PANX1 Pannexin-1 in Homo sapiens

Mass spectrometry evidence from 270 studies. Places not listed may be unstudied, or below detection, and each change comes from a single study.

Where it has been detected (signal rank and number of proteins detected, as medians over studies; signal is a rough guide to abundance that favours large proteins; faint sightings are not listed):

- soleus muscle: #1100 of 5800 (1 study)
- blood platelets: #940 of 3700 (2 studies, 790 to 1100)
- granulosa cells: #1200 of 4600 (3 studies, 860 to 1400)
- occipital artery: #1200 of 4200 (1 study)
- N/TERT-1 keratinocytes: #1700 of 6900 (1 study)
- K029A cells: #1700 of 6600 (1 study)
- iPSC-derived neuronal cells: #1900 of 7600 (1 study)
- iPSC-derived midbrain dopaminergic neurons: #1800 of 6800 (2 studies, 1400 to 2300)
- IMR-90 cells: #2000 of 7500 (1 study)
- SCaBER cells: #1700 of 5400 (1 study)
- DAOY cells: #1900 of 5900 (2 studies, 870 to 2900)
- iPSC-derived neurons: #2200 of 7500 (2 studies, 2200 to 2300)
- 2-cell embryo: #2100 of 6100 (1 study)
- iPSC-derived macrophages: #2600 of 9100 (1 study)
- dermal fibroblasts: #2200 of 6400 (3 studies, 2000 to 4300)
- OV231 cells: #2400 of 7200 (1 study)
- germinal vesicle oocytes: #2200 of 6000 (1 study)
- U2OS cells: #2300 of 6400 (9 studies, middle half 2000 to 3400)
- QBI-293 cells: #2500 of 7000 (1 study)
- MFM223 and MDA-MB-231 cells: #2500 of 6900 (1 study)
- SU.86.86 cells: #2700 of 7900 (1 study)
- temporal artery: #2000 of 4200 (1 study)
- KGN cells: #1900 of 3800 (2 studies, 1800 to 2000)
- pluripotent stem cell-derived neurons: #2000 of 4100 (1 study)
- Ewing sarcoma cells: #2800 of 7300 (1 study)
- mesangial cells: #2700 of 6800 (1 study)
- EGI-1 cells: #2500 of 5800 (1 study)
- BJ fibroblasts: #1600 of 2500 (1 study)
- platelets: #2000 of 3500 (4 studies, 1300 to 2100)
- monocyte-derived macrophages: #2500 of 5800 (3 studies, 2100 to 4000)
- CuFi-5 cells: #2000 of 3700 (1 study)
- hippocampal graft (Homo sapiens with Mus musculus): #3000 of 7600 (1 study)
- gingival fibroblasts (Homo sapiens with Human alphaherpesvirus 1): #2600 of 5200 (1 study)
- BE(2)-C cells: #3100 of 7400 (1 study)
- cholangiocytes: #3200 of 7500 (1 study)
- iPSC-derived cortical neurons: #2700 of 5500 (2 studies, 1400 to 4100)
- cortical organoids: #2900 of 6100 (1 study)
- diffuse intrinsic pontine glioma cells: #2400 of 4100 (1 study)
- iPSC-derived neural cells: #3400 of 8300 (1 study)
- H4 cells: #2700 of 5100 (1 study)
- THP-1 macrophages: #2700 of 5200 (4 studies, 2400 to 4100)
- pancreatic cancer cells: #3000 of 6300 (1 study)
- iPSC-derived dopaminergic neurons: #3600 of 8800 (1 study)
- organotypic epidermis: #3200 of 6700 (1 study)
- OKF6/TERT1 cells: #2500 of 4100 (1 study)
- telencephalic organoids: #3000 of 5900 (1 study)
- cerebral organoids: #3200 of 6500 (4 studies, 2700 to 5200)
- OVCAR-8 cells: #3100 of 6300 (2 studies, 2400 to 3900)
- skin organoid epidermis: #3400 of 7100 (1 study)
- A673 cells: #3200 of 6300 (1 study)
- MDA-MB-415 cells: #2600 of 4000 (1 study)
- keratinocytes: #2700 of 4300 (3 studies, 2000 to 3400)
- MNT-1 cells: #3100 of 5800 (2 studies, 2400 to 3800)
- HFF-1 cells (Homo sapiens with Human betaherpesvirus 5): #2900 of 5100 (1 study)
- GAMG cells: #3400 of 7000 (2 studies, 1900 to 4900)
- cancer-associated fibroblasts: #3400 of 6700 (2 studies, 2500 to 4200)
- fibroblasts: #3600 of 7500 (2 studies, 2700 to 4600)
- PANC-1 cells: #3600 of 7200 (4 studies, 2300 to 5000)
- heart left ventricle: #3100 of 5500 (1 study)
- Hs 578T cells: #3200 of 5800 (1 study)
- iPSC-derived endothelial cells: #3500 of 6700 (1 study)
- NCI-H292 cells: #3400 of 6000 (1 study)
- SUM159PT cells: #3700 of 7200 (1 study)
- MDA-MB-231 cells: #3900 of 8000 (4 studies, 1600 to 4500)
- HCT116 cells: #3900 of 7600 (8 studies, middle half 3600 to 4600)
- HFFF-TERT fibroblasts (Homo sapiens with Vaccinia virus): #3700 of 6900 (2 studies, 3100 to 4300)
- astrocytes (Homo sapiens with Severe acute respiratory syndrome coronavirus 2): #3400 of 5600 (1 study)
- AGS cells: #3300 of 5300 (3 studies, 3200 to 5100)
- UM-UC-3 cells: #3200 of 5200 (1 study)
- prostate cancer cells: #4100 of 8400 (2 studies, 2700 to 5600)
- MelJuSo cells: #3700 of 6700 (1 study)
- astrocytes (Homo sapiens with Human immunodeficiency virus 1 with Severe acute respiratory syndrome coronavirus 2): #3400 of 5600 (1 study)
- astrocytes: #3400 of 5600 (1 study)
- cancer cell lines: #3700 of 6600 (1 study)
- OVCAR-3 cells: #4300 of 8700 (2 studies, 2900 to 5800)
- neural stem cells: #4300 of 8400 (2 studies, 3400 to 5200)
- head and neck squamous cell carcinoma tumor: #4500 of 9200 (1 study)
- THP-1 macrophages (Homo sapiens with Vaccinia virus): #4000 of 7200 (1 study)
- MRC-5 cells (Homo sapiens with Simian adenovirus Y25 with Severe acute respiratory syndrome coronavirus 2): #3700 of 5900 (1 study)
- MRC-5 cells: #3700 of 5900 (1 study)
- HFFF-TERT fibroblasts: #4000 of 6900 (2 studies, 3500 to 4500)
- bronchial epithelial cells: #3600 of 5500 (1 study)
- placenta barrier model: #4000 of 7000 (1 study)
- T24 cells: #3700 of 5700 (1 study)
- induced neurons: #4300 of 7600 (3 studies, 4100 to 5200)
- K562 cells: #4300 of 7700 (5 studies, 3100 to 5700)
- OV81.2 cells: #4200 of 7200 (1 study)
- iPSC-derived cardiomyocytes: #4600 of 8800 (2 studies, 4300 to 4900)
- LM3 cells: #3600 of 5300 (1 study)
- Calu-3 cells: #4200 of 7400 (1 study)
- SK-N-BE(2) cells (Homo sapiens with Human alphaherpesvirus 3): #3700 of 5600 (1 study)
- PC-3 cells: #4100 of 6900 (5 studies, 1200 to 4400)
- HFF-1 cells: #3600 of 5400 (1 study)
- OECM-1 cells: #4100 of 6700 (1 study)
- NCI-H1975 cells: #4400 of 7900 (1 study)
- iPSC-derived myoblasts: #3800 of 5700 (1 study)
- SW480 cells: #4500 of 8200 (4 studies, 4000 to 5300)
- HMC3 cells: #4500 of 8100 (2 studies, 3800 to 5100)
- induced pluripotent stem cells: #4400 of 7900 (5 studies, 2300 to 5700)
- SK-N-BE(2) cells: #3700 of 5600 (1 study)
- DKFZ-BT66 cells: #3800 of 5700 (1 study)
- PEO1 cells: #4000 of 6300 (1 study)
- medulloblastoma: #4300 of 7200 (1 study)
- TIG-3 cells: #4100 of 6700 (1 study)
- D283 Med cells: #5000 of 9600 (1 study)
- ARPE-19 cells: #4700 of 8300 (1 study)
- KBM-7 cells: #4500 of 7500 (1 study)
- LNCaP cells: #4500 of 7600 (2 studies, 3200 to 5800)
- T-ALL cells: #4500 of 7500 (1 study)
- Calu-3 cells (Homo sapiens with Severe acute respiratory syndrome coronavirus 2): #4500 of 7400 (1 study)
- Caco-2 cells (Homo sapiens with Severe acute respiratory syndrome coronavirus 2): #4500 of 7400 (1 study)
- Caco-2 cells: #4500 of 7400 (1 study)
- Jurkat cells: #4500 of 7300 (4 studies, 2500 to 6300)
- HUVEC-CS cells: #4100 of 5900 (1 study)
- fibroblasts (Homo sapiens with Murine respirovirus): #4500 of 7300 (1 study)
- SH-SY5Y cells: #4900 of 8400 (7 studies, 2200 to 6200)
- glioma stem cells: #5000 of 8500 (2 studies, 4500 to 5400)
- CD4+ T cells: #4700 of 7700 (1 study)
- cultured breast cell line: #4500 of 6900 (1 study)
- prefrontal cortex: #5000 of 8500 (1 study)
- DLD-1 cells: #5300 of 9300 (2 studies, 4200 to 6400)
- peripheral blood mononuclear cells: #4500 of 6600 (1 study)
- hepatic stellate cells: #4400 of 6400 (1 study)
- H441 cells: #4800 of 7600 (1 study)
- HaCaT cells: #5300 of 9000 (2 studies, 4900 to 5600)
- SW620 cells: #4900 of 7900 (1 study)
- MCF7 cells: #4500 of 6400 (1 study)
- SaOS-2 cells: #4700 of 7000 (1 study)
- LS180 cells: #5900 of 11000 (1 study)
- MM.1S cells: #4600 of 6800 (2 studies, 3500 to 5800)
- HEK293 cells: #4900 of 7500 (7 studies, 3300 to 6100)
- cultured cancer cells: #5200 of 8300 (1 study)
- LS1034 cells: #5100 of 7900 (1 study)
- HAP1 cells: #5100 of 7800 (4 studies, 4100 to 6100)
- SW1990 cells: #4800 of 7000 (1 study)
- HT-1080 cells: #5500 of 8900 (1 study)
- A549 cells: #5100 of 7800 (2 studies, 4000 to 6300)
- lentoid bodies: #5400 of 8700 (1 study)
- HT-29 cells: #5300 of 8300 (2 studies, 4500 to 6200)
- SNU-C5 cells (Homo sapiens with Escherichia coli): #5600 of 9100 (1 study)
- 1321N1 cells: #6100 of 11000 (1 study)
- BLM cells: #5200 of 7700 (1 study)
- Huh7 cells: #5900 of 9800 (3 studies, 5000 to 7100)
- HUVEC: #5200 of 7700 (2 studies, 4100 to 6300)
- NALM-6 cells: #5400 of 8100 (1 study)
- SNU-C5 cells: #5300 of 8000 (1 study)
- MCF10A cells: #5200 of 7400 (3 studies, 2100 to 6500)
- SK-MEL-2 cells: #5400 of 8000 (1 study)
- A375 cells: #5200 of 7500 (2 studies, 4200 to 6300)
- pancreatic tumor: #5300 of 7600 (1 study)
- LPS141 cells: #5600 of 8200 (1 study)
- JJN-3 cells: #5800 of 8400 (1 study)
- COR-L24 cells: #5800 of 8500 (1 study)
- BT-20 cells: #5700 of 8100 (1 study)
- Merkel cell carcinoma xenograft tumor (Homo sapiens with Mus musculus): #6600 of 11000 (1 study)
- kidney tubular epithelial cells: #6300 of 9200 (1 study)

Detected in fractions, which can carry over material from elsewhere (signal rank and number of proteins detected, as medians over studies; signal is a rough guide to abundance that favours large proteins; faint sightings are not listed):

- OVCAR-8 cells, cell surface: #110 of 1300 (1 study)
- REH cells, cell surface: #160 of 2300 (1 study)
- NB-EBC1 cells, plasma membrane: #320 of 5000 (1 study)
- RS4;11 cells, cell surface: #240 of 2600 (1 study)
- B-ALL cell lines, cell surface: #140 of 750 (1 study)
- HaCaT cells, cell surface: #180 of 1100 (1 study)
- PANC-1 cells, cell surface: #210 of 1400 (1 study)
- pancreatic stellate cells, cell surface: #260 of 1800 (1 study)
- HFFF-TERT fibroblasts, cell surface: #270 of 1900 (2 studies, 240 to 300)
- NLF cells, plasma membrane: #430 of 4300 (1 study)
- SK-N-BE(2)-C cells, plasma membrane: #460 of 4900 (1 study)
- MM.1S cells, cell surface: #360 of 2900 (1 study)
- KOPN-8 cells, cell surface: #350 of 2100 (1 study)
- SH-SY5Y cells, plasma membrane: #550 of 4600 (1 study)
- TOM-1 cells, cell surface: #390 of 2300 (1 study)
- neuroblastoma xenograft, plasma membrane: #540 of 4300 (1 study)
- SEM cells, cell surface: #400 of 2400 (1 study)
- EBV B lymphoblastoid cells, cell surface: #430 of 2700 (1 study)
- PANC-1 cells, extracellular vesicles: #440 of 2500 (1 study)
- SH-SY5Y cells, cell surface: #440 of 2300 (1 study)
- HEK293T cells, lysosomes: #520 of 2700 (1 study)
- Kelly cells, plasma membrane: #570 of 3400 (1 study)
- MIA PaCa-2 cells, cell surface: #380 of 1300 (1 study)
- U2OS cells, mitochondrial membranes: #650 of 3600 (1 study)
- SUP-B15 cells, cell surface: #530 of 2300 (1 study)
- plasma cells, cell surface: #670 of 3500 (1 study)
- IMR-5 cells, plasma membrane: #800 of 4500 (1 study)
- trophectoderm stem cells, extracellular vesicles: #580 of 2300 (1 study)
- PNT2 cells, membranes: #690 of 3000 (1 study)
- NBL-S cells, plasma membrane: #880 of 4800 (1 study)
- BEL-1 cells, cell surface: #650 of 2300 (1 study)
- ARH-77 cells, cell surface: #680 of 2500 (1 study)
- T128 cells, cell surface: #760 of 2800 (1 study)
- SK-N-AS cells, plasma membrane: #1200 of 4400 (1 study)
- NGP cells, plasma membrane: #1300 of 5500 (1 study)
- U2OS cells, mitochondria-enriched membranes: #1100 of 3900 (1 study)
- LAPC-4 cells, extracellular vesicles: #1600 of 5600 (1 study)

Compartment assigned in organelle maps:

- plasma membrane: MRC-5 cells, HFFF2 cells, fibroblasts, HCC827 cells, NCI-H322 cells, U251 cells, HEK293 cells, SGBS preadipocytes, iNeurons

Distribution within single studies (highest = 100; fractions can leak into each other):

- pleura cancer cell lines 100, urinary tract cancer cells 91, upper aerodigestive tract cancer cell lines 86, thyroid cancer cells 74, down to haematopoietic and lymphoid cancer cell lines 29
- HCC1187 cells 100, HCC1937 cells 80, BT-549 cells 80, HCC1569 cells 79, down to LCC2 cells 30
- BT-549 cells 100, MDA-MB-231 cells 79, SUM185PE cells 74, MDA-MB-453 cells 69, down to HCC2157 cells 46
- REH cells cell surface 100, RS4;11 cells cell surface 44, TOM-1 cells cell surface 36, KOPN-8 cells cell surface 28, down to BV-173 cells cell surface 10
- 697 cells 100, COG-LL-317 cells 82, REH cells 76, PF-382 cells 74, down to TALL-104 cells 34
- SU.86.86 cells 100, COR-L24 cells 13, KYSE-270 cells 12, TT cells 8
- PNT2 cells membranes 100, Caco-2 cells membranes 58
- fractions of trophectoderm stem cells: extracellular vesicles 100, nanovesicles 13
- U2OS cells 100, HCT116 cells 48, RPE1 cells 32, HEK293T cells 18
- U2OS cells 100, GAMG cells 33, RKO cells 19, K562 cells 16, down to A549 cells 3
- fractions of neural stem cells: nucleus 100, whole 57, cytosol 39
- fractions of MDA-MB-231 cells: motile vesicles 100, large extracellular vesicles 95, blebbisomes 63, small extracellular vesicles 37

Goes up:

- IFN-beta deltaS13 10x vs mock — human A549 lung epithelial cells carrying an ISG15-promoter Renilla reporter (AIR cells) — 2.6× (n=3)
- ancestral SARS-CoV-2 (3 days) vs not infected — human Calu-3 lung adenocarcinoma cells — 1.3× (n=3)
- alpha variant SARS-CoV-2 (7 days) vs not infected — human Calu-3 lung adenocarcinoma cells — 1.5× (n=3)
- interferon gamma (600 ng/ml, 48 h) vs DMSO vehicle control — colorectal cancer patient-derived organoid cells expanded in culture — 2.8× (n=3)
- cortical organoids (IDMA medium) vs undifferentiated iPSCs — 10-week cortical organoids differentiated from human induced pluripotent stem cells vs human induced pluripotent stem cells (UCLiOO017-A-1 line) — quantified only in IDMA organoid (n=3)
- cortical organoids (BrainPhys medium) vs undifferentiated iPSCs — 10-week cortical organoids differentiated from human induced pluripotent stem cells vs human induced pluripotent stem cells (UCLiOO017-A-1 line) — quantified only in BrainPhys organoid (n=3)
- FBL knockdown vs scrambled control, 48 h — cultured human cells — 2.6× (n=3)
- 14 days of differentiation (PBS) vs undifferentiated — human neural stem cells differentiated in culture for 14 days vs human neural stem cells in culture — 2× (n=3)
- HSV-1 infection 36 h vs 0 h — human gingival fibroblasts cultured in vitro — 1.6× (n=3)
- HSV-1 infection 72 h vs 0 h — human gingival fibroblasts cultured in vitro — 1.6× (n=3)
- DMAC1 knockout vs wild type — human HEK293T cells — 1.7× (n=3)
- HCMV infection (48 h) vs mock, in ZAP knockout cells — human HFF-1 foreskin fibroblasts — 2.2× (n=4)
- Torin2 (24 h) vs DMSO — human HMC3 microglial cells — 1.6× (n=3)
- CD44 siRNA knockdown vs control — human Hs578T breast cancer cells — 1.3× (n=3)
- miR-940 overexpression vs control pre-miR transfection — human HT-1080 fibrosarcoma cells — 1.6× (n=4)
- RSL3 vs vehicle (DMSO) — human HT-1080 fibrosarcoma cells — 1.5× (n=3)
- interferon gamma vs untreated — cultured human umbilical vein endothelial cells — 2.4× (n=3)
- day 8 vs day 0 of neuronal differentiation — H9 human embryonic stem cells differentiating into induced neurons by NGN2 induction — 1.7× (n=2)
- day 10 vs day 0 of neuronal differentiation — H9 human embryonic stem cells differentiating into induced neurons by NGN2 induction — 2.2× (n=2)
- day 12 vs day 0 of neuronal differentiation — H9 human embryonic stem cells differentiating into induced neurons by NGN2 induction — 2.6× (n=2)
- 9 days of differentiation vs undifferentiated iPSCs — human iPSC-derived NGN2-induced glial-free excitatory neurons (igNeurons) differentiated from iPSCs — 1.7× (n=3)
- day 40 neurons vs undifferentiated iPSCs — human iPSC-derived NGN2-induced glial-free excitatory neurons (igNeurons) differentiated from iPSCs — 4.2× (n=3)
- day 14 of neuronal induction vs undifferentiated iPSCs — human iPSC-derived cells carrying doxycycline-inducible NGN2, cultured feeder-free — 2× (n=3)
- passage 0 vs day 17 of differentiation — human induced pluripotent stem cells differentiated into keratinocytes in culture — 2.4× (n=5)
- day 7 of neuronal differentiation vs undifferentiated iPSCs — human KOLF2.1J iPSCs differentiated into neurons in culture — 1.7× (n=5)
- day 10 of neuronal differentiation vs undifferentiated iPSCs — human KOLF2.1J iPSCs differentiated into neurons in culture — 1.8× (n=5)
- day 14 of neuronal differentiation vs undifferentiated iPSCs — human KOLF2.1J iPSCs differentiated into neurons in culture — 1.9× (n=5)
- day 21 of neuronal differentiation vs undifferentiated iPSCs — human KOLF2.1J iPSCs differentiated into neurons in culture — 2.9× (n=5)
- day 28 of neuronal differentiation vs undifferentiated iPSCs — human KOLF2.1J iPSCs differentiated into neurons in culture — 3.2× (n=5)
- day 5 vs day 0 of doxycycline-induced NGN3 differentiation — human NGN3-inducible iPSC-derived neurons (NGN3m line) differentiated in culture — 2.6× (n=3)
- day 5 vs day 3 of doxycycline-induced NGN3 differentiation — human NGN3-inducible iPSC-derived neurons (NGN3m line) differentiated in culture — 2.3× (n=3)
- day 4 of differentiation vs day 0 iPSCs — human Ff-I01 iPSCs differentiated into hepatocyte-like cells in 2D culture — 1.8× (n=2)
- day 7 of differentiation vs day 0 iPSCs — human Ff-I01 iPSCs differentiated into hepatocyte-like cells in 2D culture — 2.6× (n=3)
- day 9 of differentiation vs day 0 iPSCs — human Ff-I01 iPSCs differentiated into hepatocyte-like cells in 2D culture — 1.9× (n=3)
- day 11 of differentiation vs day 0 iPSCs — human Ff-I01 iPSCs differentiated into hepatocyte-like cells in 2D culture — 1.9× (n=3); this study has 3 more such comparisons
- MYLIP knockdown vs non-targeting control — lysosomes isolated by Lyso-IP from human K562 CRISPRi cells (total lysosomal extract) — 1.5× (n=3)
- ATP6V1E1 knockdown vs non-targeting control — lysosomes isolated by Lyso-IP from human K562 CRISPRi cells (total lysosomal extract) — 1.5× (n=3)
- day 15 of differentiation vs day 0, wild type — human LUHMES cells differentiated towards neurons in culture — 4.8× (n=3)
- lung tumor vs normal tumor-adjacent tissue — lung tissue of non-small cell lung cancer patients — 2.7× (n=25)
- squamous cell carcinoma vs adenocarcinoma — early-stage non-small cell lung cancer tumours — 1.3× (n=32)
- large cell neuroendocrine carcinoma vs adenocarcinoma — early-stage non-small cell lung cancer tumours — 1.4× (n=10)
- palbociclib (7 days) vs DMSO, in serum-containing medium — human MDA-MB-231 breast cancer cells — 1.4× (n=2)
- IGF1 supplementation vs none, day 3 of differentiation — primary human myotubes differentiated in culture from skeletal muscle myoblasts in serum-free medium — 2.4× (n=4)
- IGF1 supplementation vs none, day 7 of differentiation — primary human myotubes differentiated in culture from skeletal muscle myoblasts in serum-free medium — 1.6× (n=4)
- IGF1 supplementation vs none, day 10 of differentiation — primary human myotubes differentiated in culture from skeletal muscle myoblasts in serum-free medium — 1.7× (n=4)
- day 10 vs day 1 of differentiation, without IGF1 — primary human myotubes differentiated in culture from skeletal muscle myoblasts in serum-free medium — 2.5× (n=4)
- day 10 vs day 1 of differentiation, with IGF1 — primary human myotubes differentiated in culture from skeletal muscle myoblasts in serum-free medium — 3.5× (n=4)
- IFN-γ (24 h) vs no IFN-γ, both with negative control siRNA — human NCI-H1944 lung adenocarcinoma cells — 1.3× (n=3)
- IFN-γ (24 h) vs no IFN-γ, both with PTP4A1 siRNA — human NCI-H1944 lung adenocarcinoma cells — 1.5× (n=3)
- IFN-γ (48 h) vs no IFN-γ, both with PTP4A1 siRNA — human NCI-H1944 lung adenocarcinoma cells — 1.4× (n=3)
- 500 nM brequinar (7 days) vs DMSO — human PaTu-8902 pancreatic cancer cells — 2.8× (n=3)
- 5 uM brequinar (7 days) vs DMSO — human PaTu-8902 pancreatic cancer cells — 3.2× (n=3)
- PC3 prostate cancer cells vs benign RWPE-1 cells, both in MEM — human PC3 prostate cancer cells vs human RWPE-1 benign prostate epithelial cells — 1.7× (n=3)
- 12 h after enzymatic dissociation vs undissociated monolayer — human induced pluripotent stem cell-derived retinal pigment epithelium monolayers — 1.7× (n=3)
- 48 h after enzymatic dissociation vs undissociated monolayer — human induced pluripotent stem cell-derived retinal pigment epithelium monolayers — 1.3× (n=3)
- differentiated vs undifferentiated, wild type — human SH-SY5Y neuroblastoma cells — 3.8× (n=3)
- long-term strength training vs untrained, in men — vastus lateralis skeletal muscle of adult men — 2.1× (n=9)
- IFNγ priming vs no priming, both infected with EPEC-1 for 2 h — human SNU-C5 colorectal cancer cells — 1.5× (n=2)
- MVA infection (12 h) vs mock-infected (12 h) — PMA-differentiated human THP-1 macrophages — 1.4× (n=2)
- LPS + IFNγ (48 h) vs PBS control — PMA-differentiated human THP-1 macrophages — 2.8× (n=4)
- chloroquine vs untreated — small extracellular vesicles from human triple-negative breast cancer cells — 1.4× (n=3)

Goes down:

- 22Rv1 prostate cancer cells vs benign RWPE-1 cells, both in MEM — human 22Rv1 prostate cancer cells vs human RWPE-1 benign prostate epithelial cells — 1.6× (n=3)
- Plasmax vs EMEM culture medium — human CRL-1620 brain cancer cells — quantified only in EMEM (n=3)
- embryoid body differentiation vs undifferentiated stem cells — embryoid bodies differentiated from human H9 embryonic stem cells vs human H9 embryonic stem cells — 1.4× (n=3)
- iPSC 201B7 vs parental dermal fibroblasts — human induced pluripotent stem cells 201B7 vs human dermal fibroblasts HDF1388 in culture — 5.5× (n=3)
- chronic BRAF-inhibitor resistant vs parental, both DMSO-treated — human K029A melanoma cells — 2.7× (n=3)
- CL1-5 cell line vs CL1-0 cell line — membrane proteins from human lung adenocarcinoma cell lines — 1.8× (n=3)
- wild-type FLI1 overexpression vs empty vector — human MEG-01 megakaryoblastic cells — 1.5× (n=4)
- ALKAL2 with lorlatinib vs ALKAL2 alone, 24 h — human NB1 neuroblastoma cells — 1.4× (n=2)
- STAU1 knockdown vs control — human RD embryonal rhabdomyosarcoma cells — 1.6× (n=3)
- day 8 vs day 0 of neuronal induction, 2D culture — human ReNcell neural stem cells differentiated into neurons — 1.4× (n=2)
- day 18 vs day 0 of neuronal induction, 2D culture — human ReNcell neural stem cells differentiated into neurons — 1.8× (n=2)
- rosiglitazone vs DMSO (4 days) — in vitro differentiated human SGBS adipocytes — 1.5× (n=4)
- MZ1-resistant vs parental — human SUM159 breast cancer cells — 1.8× (n=4)

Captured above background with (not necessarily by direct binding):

- wild-type KRAS PhastID pull-down vs no-bait control — PhastID proximity-labeling streptavidin pull-downs from human A549 cells — quantified only in KRAS WT bait (n=3)
- KRAS G12C PhastID pull-down vs no-bait control — PhastID proximity-labeling streptavidin pull-downs from human A549 cells — quantified only in KRAS G12C bait (n=3)
- biotin vs no biotin in MyrPalm-BirA* cells — streptavidin pull-downs from sucrose-gradient fractions of human cells expressing MyrPalm-BirA* — quantified only in MyrPalm plus biotin (n=3)
- MyrPalm-BirA* with biotin vs non-targeted BirA* — streptavidin pull-downs from sucrose-gradient fractions of human cells expressing MyrPalm-BirA* vs streptavidin pull-downs from sucrose-gradient fractions of human cells expressing BirA* — quantified only in MyrPalm plus biotin (n=2)
- Kir2.1 wild-type BioID vs transmembrane control BioID — BirA*-FLAG bait BioID streptavidin pull-downs from human Flp-In T-REx 293 cells — 6.4× (n=3)
- YAP1 antibody IP in parental cells vs YAP1 antibody IP in YAP1 knockout cells — endogenous immunopurifications from human HEK293A cells — 2.1× (n=3)
- biotinylated glycoproteins vs non-biotinylated background, parental cells — cell surface of human 293T cells — 150× (n=4)
- biotinylated glycoproteins vs non-biotinylated background, TECPR2 mutant cells — cell surface of human 293T cells — 190× (n=4)
- anti-AAK1 IP from wild-type vs AAK1 knockout cells — anti-AAK1 immunoprecipitates from human hTERT RPE1 cells — quantified only in wild-type IP (n=4)
- BirA*-KRasG12V pull-down vs BirA* alone, cells on plastic dishes — streptavidin pull-downs from a human pancreatic cell line (KP4, Suit-2 or h6c7) expressing BirA* constructs — quantified only in KRas plastic (n=3)
- NS2B BioID vs negative control — BioID proximity-labelled proteins from human T-REx HEK293 cells — 9.2× (n=4)

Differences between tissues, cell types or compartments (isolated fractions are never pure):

- plasma membrane vs crude membrane in hCMEC/D3 cells — Homo sapiens hCMEC/D3 cells — 1.8× higher (n=3)
- MoVes vs small EVs — extracellular vesicles from human MDA-MB-231 breast cancer cells — 2.8× higher (n=3)
- nucleus vs cytosol — human neural stem cells — 2.3× higher (n=4)
- extracellular vesicles vs whole cell lysate — Homo sapiens trophectoderm stem cells — 20× higher (n=6)

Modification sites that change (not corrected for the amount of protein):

- S182 phosphorylation (Q96RD7): 10% serum (10 min) vs untreated — human cardiac myocytes (HCM) in culture — 4× lower (n=4)
- S182 phosphorylation (Q96RD7): 10% serum (10 min) vs untreated — human MIA PaCa-2 cells — 3.9× lower (n=4)
- S182 phosphorylation (Q96RD7): 10% serum (10 min) vs untreated — human ML-1 cells — 2.7× lower (n=4)
- S182 phosphorylation (Q96RD7): M2a (M-CSF, then IL-4 and IL-13) vs M1 (GM-CSF, then LPS and IFN-γ) — primary human monocyte-derived macrophages differentiated in vitro from blood CD14+ monocytes — 6.4× lower (n=4)
- S406 phosphorylation (Q96RD7): vvDD-IL2 vaccinia virus infection vs mock — human PANC-1 pancreatic carcinoma cells — 1.4× higher (n=4)